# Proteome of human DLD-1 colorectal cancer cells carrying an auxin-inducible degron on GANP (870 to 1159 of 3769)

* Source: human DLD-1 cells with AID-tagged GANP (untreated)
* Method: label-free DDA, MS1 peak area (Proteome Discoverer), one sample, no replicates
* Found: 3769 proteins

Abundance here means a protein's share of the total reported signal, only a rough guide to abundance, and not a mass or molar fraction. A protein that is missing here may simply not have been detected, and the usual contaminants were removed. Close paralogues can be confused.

870. RANBP2 (E3 SUMO-protein ligase RanBP2): 160 ppm
871. PKP2 (Plakophilin-2): 160 ppm
872. ME1 (NADP-dependent malic enzyme): 160 ppm
873. ATXN10 (Ataxin-10): 160 ppm
874. LRRC47 (Leucine-rich repeat-containing protein 47): 160 ppm
875. CTBP2 (C-terminal-binding protein 2): 160 ppm
876. COLGALT1 (Procollagen galactosyltransferase 1): 160 ppm
877. MYBBP1A (Myb-binding protein 1A): 160 ppm
878. ATP5PB (ATP synthase peripheral stalk subunit b, mitochondrial): 160 ppm
879. ETHE1 (Persulfide dioxygenase ETHE1, mitochondrial): 160 ppm
880. PFAS (Phosphoribosylformylglycinamidine synthase): 160 ppm
881. UFL1 (E3 UFM1-protein ligase 1): 160 ppm
882. SNRNP40 (U5 small nuclear ribonucleoprotein 40 kDa protein): 160 ppm
883. CBX1 (Chromobox protein homolog 1): 160 ppm
884. TAF15 (TATA-binding protein-associated factor 2N): 160 ppm
885. API5 (Apoptosis inhibitor 5): 160 ppm
886. ATP5MG (ATP synthase F(0) complex subunit g, mitochondrial): 160 ppm
887. ADSL (Adenylosuccinate lyase): 150 ppm
888. SUPT5H (Transcription elongation factor SPT5): 150 ppm
889. CSNK2B (Casein kinase II subunit beta): 150 ppm
890. GSTK1 (Glutathione S-transferase kappa 1): 150 ppm
891. DYNLL1 (Dynein light chain 1, cytoplasmic): 150 ppm
892. NSF (Vesicle-fusing ATPase): 150 ppm
893. TJP1 (Tight junction protein 1): 150 ppm
894. DPYSL3 (Dihydropyrimidinase-related protein 3): 150 ppm
895. DIAPH1 (Protein diaphanous homolog 1): 150 ppm
896. TRIM25 (E3 ubiquitin/ISG15 ligase TRIM25): 150 ppm
897. PDHB (Pyruvate dehydrogenase E1 component subunit beta, mitochondrial): 150 ppm
898. NDUFV1 (NADH dehydrogenase [ubiquinone] flavoprotein 1, mitochondrial): 150 ppm
899. CAST (Calpastatin): 150 ppm
900. GET3 (ATPase GET3): 150 ppm
901. CHERP (Calcium homeostasis endoplasmic reticulum protein): 150 ppm
902. SRSF5 (Serine/arginine-rich splicing factor 5): 150 ppm
903. ATP1B1 (Sodium/potassium-transporting ATPase subunit beta-1): 150 ppm
904. RPL22L1 (Ribosomal protein eL22-like): 150 ppm
905. PGRMC1 (Membrane-associated progesterone receptor component 1): 150 ppm
906. NDUFA8 (NADH dehydrogenase [ubiquinone] 1 alpha subcomplex subunit 8): 150 ppm
907. TECR (Very-long-chain enoyl-CoA reductase): 150 ppm
908. ADD3 (Gamma-adducin): 150 ppm
909. AP2M1 (AP-2 complex subunit mu): 150 ppm
910. LBR (Delta(14)-sterol reductase LBR): 150 ppm
911. SAR1A (Small COPII coat GTPase SAR1A): 150 ppm
912. SRP72 (Signal recognition particle subunit SRP72): 150 ppm
913. BRIX1 (Ribosome biogenesis protein BRX1 homolog): 150 ppm
914. GNAI3 (Guanine nucleotide-binding protein G(i) subunit alpha-3): 150 ppm
915. RECQL (ATP-dependent DNA helicase Q1): 150 ppm
916. RPL37A (Large ribosomal subunit protein eL43): 150 ppm
917. DDX39A (ATP-dependent RNA helicase DDX39A): 140 ppm
918. BZW2 (eIF5-mimic protein 1): 140 ppm
919. SBDS (Ribosome maturation protein SBDS): 140 ppm
920. DDX18 (ATP-dependent RNA helicase DDX18): 140 ppm
921. PPA2 (Inorganic pyrophosphatase 2, mitochondrial): 140 ppm
922. MTAP (S-methyl-5'-thioadenosine phosphorylase): 140 ppm
923. UBA2 (SUMO-activating enzyme subunit 2): 140 ppm
924. RO60 (RNA-binding protein RO60): 140 ppm
925. GSTM3 (Glutathione S-transferase Mu 3): 140 ppm
926. EIF2S3 (Eukaryotic translation initiation factor 2 subunit 3): 140 ppm
927. MRTO4 (mRNA turnover protein 4 homolog): 140 ppm
928. MOGS (Mannosyl-oligosaccharide glucosidase): 140 ppm
929. UBE2M (NEDD8-conjugating enzyme Ubc12): 140 ppm
930. PABPN1 (Polyadenylate-binding protein 2): 140 ppm
931. ARPC4 (Actin-related protein 2/3 complex subunit 4): 140 ppm
932. LMAN2 (Vesicular integral-membrane protein VIP36): 140 ppm
933. SLC16A1 (Monocarboxylate transporter 1): 140 ppm
934. STUB1 (E3 ubiquitin-protein ligase CHIP): 140 ppm
935. CFL2 (Cofilin-2): 140 ppm
936. SON (Protein SON): 140 ppm
937. SRSF11 (Serine/arginine-rich splicing factor 11): 140 ppm
938. COPS4 (COP9 signalosome complex subunit 4): 140 ppm
939. PSMB4 (Proteasome subunit beta type-4): 140 ppm
940. NCAPH (Condensin complex subunit 2): 140 ppm
941. UQCRH (Cytochrome b-c1 complex subunit 6, mitochondrial): 140 ppm
942. ACP1 (Low molecular weight phosphotyrosine protein phosphatase): 140 ppm
943. NAPA (Alpha-soluble NSF attachment protein): 140 ppm
944. PFDN6 (Prefoldin subunit 6): 140 ppm
945. TMED9 (Transmembrane emp24 domain-containing protein 9): 140 ppm
946. ZYX (Zyxin): 140 ppm
947. HNRNPH2 (Heterogeneous nuclear ribonucleoprotein H2): 140 ppm
948. PLOD3 (Multifunctional procollagen lysine hydroxylase and glycosyltransferase LH3): 140 ppm
949. SMARCA5 (SWI/SNF-related matrix-associated actin-dependent regulator of chromatin subfamily A member 5): 140 ppm
950. ANXA6 (Annexin A6): 140 ppm
951. NOP2 (28S rRNA (cytosine(4447)-C(5))-methyltransferase): 140 ppm
952. STMN1 (Stathmin): 140 ppm
953. PLP2 (Proteolipid protein 2): 140 ppm
954. NCBP1 (Nuclear cap-binding protein subunit 1): 140 ppm
955. H1-3 (Histone H1.3): 140 ppm
956. PMPCB (Mitochondrial-processing peptidase subunit beta): 140 ppm
957. DNM1L (Dynamin-1-like protein): 140 ppm
958. SEC23B (Protein transport protein Sec23B): 140 ppm
959. ATP5ME (ATP synthase F(0) complex subunit e, mitochondrial): 140 ppm
960. RAE1 (mRNA export factor RAE1): 140 ppm
961. OPA1 (Dynamin-like GTPase OPA1, mitochondrial): 140 ppm
962. SUCLG1 (Succinate--CoA ligase [ADP/GDP-forming] subunit alpha, mitochondrial): 140 ppm
963. PMPCA (Mitochondrial-processing peptidase subunit alpha): 140 ppm
964. FAF2 (FAS-associated factor 2): 140 ppm
965. SAP18 (Histone deacetylase complex subunit SAP18): 130 ppm
966. RNPS1 (RNA-binding protein with serine-rich domain 1): 130 ppm
967. DPY30 (Protein dpy-30 homolog): 130 ppm
968. HK1 (Hexokinase-1): 130 ppm
969. TMEM33 (Transmembrane protein 33): 130 ppm
970. DYNC1LI1 (Cytoplasmic dynein 1 light intermediate chain 1): 130 ppm
971. SRSF2 (Serine/arginine-rich splicing factor 2): 130 ppm
972. METAP2 (Methionine aminopeptidase 2): 130 ppm
973. FUCA1 (Tissue alpha-L-fucosidase): 130 ppm
974. DCTN1 (Dynactin subunit 1): 130 ppm
975. NUP155 (Nuclear pore complex protein Nup155): 130 ppm
976. RHOA (Transforming protein RhoA): 130 ppm
977. RBM3 (RNA-binding protein 3): 130 ppm
978. MARCKS (Myristoylated alanine-rich C-kinase substrate): 130 ppm
979. GDPD3 (Lysophospholipase D GDPD3): 130 ppm
980. FSCN1 (Fascin): 130 ppm
981. ADK (Adenosine kinase): 130 ppm
982. IGF2R (Cation-independent mannose-6-phosphate receptor): 130 ppm
983. SCARB2 (Lysosome membrane protein 2): 130 ppm
984. TM9SF3 (Transmembrane 9 superfamily member 3): 130 ppm
985. NSDHL (Sterol-4-alpha-carboxylate 3-dehydrogenase, decarboxylating): 130 ppm
986. PPT1 (Palmitoyl-protein thioesterase 1): 130 ppm
987. SPR (Sepiapterin reductase): 130 ppm
988. ABCD3 (ATP-binding cassette sub-family D member 3): 130 ppm
989. VASP (Vasodilator-stimulated phosphoprotein): 130 ppm
990. ECPAS (Proteasome adapter and scaffold protein ECM29): 130 ppm
991. OCIAD1 (OCIA domain-containing protein 1): 130 ppm
992. SNRPC (U1 small nuclear ribonucleoprotein C): 130 ppm
993. HNRNPUL1 (Heterogeneous nuclear ribonucleoprotein U-like protein 1): 130 ppm
994. PDCD5 (Programmed cell death protein 5): 130 ppm
995. SOD2 (Superoxide dismutase [Mn], mitochondrial): 130 ppm
996. NDUFA4 (Cytochrome c oxidase subunit NDUFA4): 130 ppm
997. CLPP (ATP-dependent Clp protease proteolytic subunit, mitochondrial): 130 ppm
998. EMC1 (ER membrane protein complex subunit 1): 130 ppm
999. FUCA2 (Plasma alpha-L-fucosidase): 130 ppm
1000. OGDH (2-oxoglutarate dehydrogenase complex component E1): 130 ppm
1001. ITGA3 (Integrin alpha-3): 130 ppm
1002. SSR1 (Translocon-associated protein subunit alpha): 120 ppm
1003. HSD17B12 (Very-long-chain 3-oxoacyl-CoA reductase): 120 ppm
1004. DLAT (Dihydrolipoyllysine-residue acetyltransferase component of pyruvate dehydrogenase complex, mitochondrial): 120 ppm
1005. PDAP1 (28 kDa heat- and acid-stable phosphoprotein): 120 ppm
1006. RPA2 (Replication protein A 32 kDa subunit): 120 ppm
1007. DNAJC9 (DnaJ homolog subfamily C member 9): 120 ppm
1008. HEATR1 (HEAT repeat-containing protein 1): 120 ppm
1009. AFG3L2 (Mitochondrial inner membrane m-AAA protease component AFG3L2): 120 ppm
1010. PRKAR1A (cAMP-dependent protein kinase type I-alpha regulatory subunit): 120 ppm
1011. RRP1B (Ribosomal RNA processing protein 1 homolog B): 120 ppm
1012. CHORDC1 (Cysteine and histidine-rich domain-containing protein 1): 120 ppm
1013. POLR2B (DNA-directed RNA polymerase II subunit RPB2): 120 ppm
1014. SNRPD1 (Small nuclear ribonucleoprotein Sm D1): 120 ppm
1015. MTHFD1L (Monofunctional C1-tetrahydrofolate synthase, mitochondrial): 120 ppm
1016. SUPT6H (Transcription elongation factor SPT6): 120 ppm
1017. TRMT10C (tRNA methyltransferase 10 homolog C): 120 ppm
1018. ZMPSTE24 (CAAX prenyl protease 1 homolog): 120 ppm
1019. PGLS (6-phosphogluconolactonase): 120 ppm
1020. RCN2 (Reticulocalbin-2): 120 ppm
1021. PCYOX1 (Prenylcysteine oxidase 1): 120 ppm
1022. TPM1 (Tropomyosin alpha-1 chain): 120 ppm
1023. ZC3HAV1 (Zinc finger CCCH-type antiviral protein 1): 120 ppm
1024. RPL35A (Large ribosomal subunit protein eL33): 120 ppm
1025. PNN (Pinin): 120 ppm
1026. RDX (Radixin): 120 ppm
1027. ARPC5 (Actin-related protein 2/3 complex subunit 5): 120 ppm
1028. PAPSS1 (Bifunctional 3'-phosphoadenosine 5'-phosphosulfate synthase 1): 120 ppm
1029. RPA3 (Replication protein A 14 kDa subunit): 120 ppm
1030. H2AC21 (Histone H2A type 2-B): 120 ppm
1031. NOC2L (Nucleolar complex protein 2 homolog): 120 ppm
1032. UBAP2L (Ubiquitin-associated protein 2-like): 120 ppm
1033. TK1 (Thymidine kinase, cytosolic): 120 ppm
1034. LGALS3BP (Galectin-3-binding protein): 120 ppm
1035. UBE2V1 (Ubiquitin-conjugating enzyme E2 variant 1): 120 ppm
1036. HARS1 (Histidine--tRNA ligase, cytoplasmic): 120 ppm
1037. PFDN2 (Prefoldin subunit 2): 120 ppm
1038. CNP (2',3'-cyclic-nucleotide 3'-phosphodiesterase): 120 ppm
1039. CAPZA2 (F-actin-capping protein subunit alpha-2): 120 ppm
1040. EDC4 (Enhancer of mRNA-decapping protein 4): 120 ppm
1041. SGTA (Small glutamine-rich tetratricopeptide repeat-containing protein alpha): 120 ppm
1042. ITGAV (Integrin alpha-V): 120 ppm
1043. RAB21 (Ras-related protein Rab-21): 120 ppm
1044. EDF1 (Endothelial differentiation-related factor 1): 120 ppm
1045. MVP (Major vault protein): 120 ppm
1046. HK2 (Hexokinase-2): 120 ppm
1047. AP1B1 (AP-1 complex subunit beta-1): 120 ppm
1048. STT3B (Dolichyl-diphosphooligosaccharide--protein glycosyltransferase subunit STT3B): 120 ppm
1049. MAPK1 (Mitogen-activated protein kinase 1): 120 ppm
1050. GORASP2 (Golgi reassembly-stacking protein 2): 120 ppm
1051. PFDN1 (Prefoldin subunit 1): 120 ppm
1052. CMPK1 (UMP-CMP kinase): 120 ppm
1053. NPM3 (Nucleoplasmin-3): 120 ppm
1054. NDUFS2 (NADH dehydrogenase [ubiquinone] iron-sulfur protein 2, mitochondrial): 120 ppm
1055. JPT2 (Jupiter microtubule associated homolog 2): 120 ppm
1056. UMPS (Uridine 5'-monophosphate synthase): 120 ppm
1057. ECH1 (Delta(3,5)-Delta(2,4)-dienoyl-CoA isomerase, mitochondrial): 120 ppm
1058. UROD (Uroporphyrinogen decarboxylase): 120 ppm
1059. PRKRA (Interferon-inducible double-stranded RNA-dependent protein kinase activator A): 120 ppm
1060. MTHFD2 (Bifunctional methylenetetrahydrofolate dehydrogenase/cyclohydrolase, mitochondrial): 120 ppm
1061. CHD4 (Chromodomain-helicase-DNA-binding protein 4): 120 ppm
1062. CSTF2 (Cleavage stimulation factor subunit 2): 120 ppm
1063. USP10 (Ubiquitin carboxyl-terminal hydrolase 10): 120 ppm
1064. PTRH2 (Peptidyl-tRNA hydrolase 2, mitochondrial): 110 ppm
1065. ACOT9 (Acyl-coenzyme A thioesterase 9, mitochondrial): 110 ppm
1066. CUTA (Protein CutA): 110 ppm
1067. PRPS2 (Ribose-phosphate pyrophosphokinase 2): 110 ppm
1068. SMS (Spermine synthase): 110 ppm
1069. NUP210 (Nuclear pore membrane glycoprotein 210): 110 ppm
1070. TBL3 (Transducin beta-like protein 3): 110 ppm
1071. TBCB (Tubulin-folding cofactor B): 110 ppm
1072. AIMP2 (Aminoacyl tRNA synthase complex-interacting multifunctional protein 2): 110 ppm
1073. PRKAR2A (cAMP-dependent protein kinase type II-alpha regulatory subunit): 110 ppm
1074. FAM98B (Protein FAM98B): 110 ppm
1075. DHCR7 (7-dehydrocholesterol reductase): 110 ppm
1076. SEC16A (Protein transport protein Sec16A): 110 ppm
1077. PDE12 (2',5'-phosphodiesterase 12): 110 ppm
1078. ADGRE5 (Adhesion G protein-coupled receptor E5): 110 ppm
1079. STXBP2 (Syntaxin-binding protein 2): 110 ppm
1080. KPNA4 (Importin subunit alpha-3): 110 ppm
1081. ARL6IP5 (PRA1 family protein 3): 110 ppm
1082. ACTR1A (Alpha-centractin): 110 ppm
1083. SPCS2 (Signal peptidase complex subunit 2): 110 ppm
1084. F11R (Junctional adhesion molecule A): 110 ppm
1085. HINT2 (Adenosine 5'-monophosphoramidase HINT2): 110 ppm
1086. LAD1 (Ladinin-1): 110 ppm
1087. TNS4 (Tensin-4): 110 ppm
1088. PDCD6 (Programmed cell death protein 6): 110 ppm
1089. ITGA2 (Integrin alpha-2): 110 ppm
1090. PSIP1 (PC4 and SFRS1-interacting protein): 110 ppm
1091. NAPRT (Nicotinate phosphoribosyltransferase): 110 ppm
1092. RAB10 (Ras-related protein Rab-10): 110 ppm
1093. LSM2 (U6 snRNA-associated Sm-like protein LSm2): 110 ppm
1094. SNRNP70 (U1 small nuclear ribonucleoprotein 70 kDa): 110 ppm
1095. NAGK (N-acetyl-D-glucosamine kinase): 110 ppm
1096. EMG1 (Ribosomal RNA small subunit methyltransferase NEP1): 110 ppm
1097. COPS3 (COP9 signalosome complex subunit 3): 110 ppm
1098. PDHA1 (Pyruvate dehydrogenase E1 component subunit alpha, somatic form, mitochondrial): 110 ppm
1099. RAD50 (DNA repair protein RAD50): 110 ppm
1100. ALDH3A2 (Aldehyde dehydrogenase family 3 member A2): 110 ppm
1101. NMT1 (Glycylpeptide N-tetradecanoyltransferase 1): 110 ppm
1102. DBNL (Drebrin-like protein): 110 ppm
1103. FKBP2 (Peptidyl-prolyl cis-trans isomerase FKBP2): 110 ppm
1104. SNRPA1 (U2 small nuclear ribonucleoprotein A'): 110 ppm
1105. KPNA3 (Importin subunit alpha-4): 110 ppm
1106. GDA (Guanine deaminase): 110 ppm
1107. CD81 (CD81 antigen): 110 ppm
1108. XPO5 (Exportin-5): 110 ppm
1109. EIF1 (Eukaryotic translation initiation factor 1): 110 ppm
1110. PFKL (ATP-dependent 6-phosphofructokinase, liver type): 110 ppm
1111. SAFB (Scaffold attachment factor B1): 110 ppm
1112. LSM7 (U6 snRNA-associated Sm-like protein LSm7): 110 ppm
1113. SNW1 (SNW domain-containing protein 1): 110 ppm
1114. SLC25A1 (Tricarboxylate transport protein, mitochondrial): 110 ppm
1115. BIN1 (Myc box-dependent-interacting protein 1): 110 ppm
1116. SRP54 (Signal recognition particle subunit SRP54): 110 ppm
1117. CCAR1 (Cell division cycle and apoptosis regulator protein 1): 110 ppm
1118. GRWD1 (Glutamate-rich WD repeat-containing protein 1): 110 ppm
1119. FXR1 (RNA-binding protein FXR1): 110 ppm
1120. ELAC2 (Zinc phosphodiesterase ELAC protein 2): 110 ppm
1121. ACAD9 (Complex I assembly factor ACAD9, mitochondrial): 110 ppm
1122. TOMM22 (Mitochondrial import receptor subunit TOM22 homolog): 110 ppm
1123. CDV3 (Protein CDV3 homolog): 100 ppm
1124. DNAJB11 (DnaJ homolog subfamily B member 11): 100 ppm
1125. DDAH1 (N(G),N(G)-dimethylarginine dimethylaminohydrolase 1): 100 ppm
1126. SHMT1 (Serine hydroxymethyltransferase, cytosolic): 100 ppm
1127. FLII (Protein flightless-1 homolog): 100 ppm
1128. PES1 (Pescadillo homolog): 100 ppm
1129. UCHL5 (Ubiquitin carboxyl-terminal hydrolase isozyme L5): 100 ppm
1130. PLS1 (Plastin-1): 100 ppm
1131. HAT1 (Histone acetyltransferase type B catalytic subunit): 100 ppm
1132. GNL3 (Guanine nucleotide-binding protein-like 3): 100 ppm
1133. SPINT2 (Kunitz-type protease inhibitor 2): 100 ppm
1134. BAG3 (BAG family molecular chaperone regulator 3): 100 ppm
1135. COTL1 (Coactosin-like protein): 100 ppm
1136. ANXA7 (Annexin A7): 100 ppm
1137. SCRIB (Protein scribble homolog): 100 ppm
1138. RAVER1 (Ribonucleoprotein PTB-binding 1): 100 ppm
1139. SF3A2 (Splicing factor 3A subunit 2): 100 ppm
1140. HSPA14 (Heat shock 70 kDa protein 14): 100 ppm
1141. SMARCC1 (SWI/SNF complex subunit SMARCC1): 100 ppm
1142. CARM1 (Histone-arginine methyltransferase CARM1): 100 ppm
1143. GCHFR (GTP cyclohydrolase 1 feedback regulatory protein): 100 ppm
1144. EIF5A (Eukaryotic translation initiation factor 5A-1): 100 ppm
1145. PCMT1 (Protein-L-isoaspartate(D-aspartate) O-methyltransferase): 100 ppm
1146. NAA50 (N-alpha-acetyltransferase 50): 100 ppm
1147. NUMA1 (Nuclear mitotic apparatus protein 1): 100 ppm
1148. PPM1G (Protein phosphatase 1G): 100 ppm
1149. VBP1 (Prefoldin subunit 3): 100 ppm
1150. EBNA1BP2 (Probable rRNA-processing protein EBP2): 100 ppm
1151. APMAP (Adipocyte plasma membrane-associated protein): 100 ppm
1152. ATAD3A (ATPase family AAA domain-containing protein 3A): 100 ppm
1153. ABHD11 (sn-1-specific diacylglycerol lipase ABHD11): 100 ppm
1154. GLRX3 (Glutaredoxin-3): 100 ppm
1155. BTF3L4 (Transcription factor BTF3 homolog 4): 100 ppm
1156. POLR1C (DNA-directed RNA polymerases I and III subunit RPAC1): 99 ppm
1157. CKAP5 (Cytoskeleton-associated protein 5): 99 ppm
1158. COPZ1 (Coatomer subunit zeta-1): 99 ppm
1159. CAT (Catalase): 99 ppm